== CCDC25 (Coiled-coil domain-containing protein 25), Sus scrofa ==

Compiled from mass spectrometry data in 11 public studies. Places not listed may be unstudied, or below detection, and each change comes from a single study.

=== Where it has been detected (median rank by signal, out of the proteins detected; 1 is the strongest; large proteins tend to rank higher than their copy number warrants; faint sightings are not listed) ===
granulosa cells [#1300 of 4300 (1 study)]
pancreatic ductal organoids [#2000 of 8300 (1 study)]
fermented sausage (Sus scrofa with Lactococcus lactis) [#990 of 1900 (1 study)]
anterior pituitary cells [#2300 of 6400 (1 study)]
pancreas [#2500 of 6500 (2 studies, 2300 to 2600)]
duodenum [#2300 of 3500 (1 study)]
liver [#3000 of 5600 (1 study)]
endometrium [#3300 of 5100 (1 study)]
left atrium [#3400 of 5200 (1 study)]
right ventricle [#3500 of 5000 (1 study)]
right atrium [#3500 of 5200 (1 study)]

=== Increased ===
6 months vs 0 months old, large-body Lijiang pigs — longissimus dorsi muscle of large-body Lijiang pigs — 2.4× (n=3)
6 months vs 0 months old, small-body Lijiang pigs — longissimus dorsi muscle of small-body Lijiang pigs — 3.3× (n=3)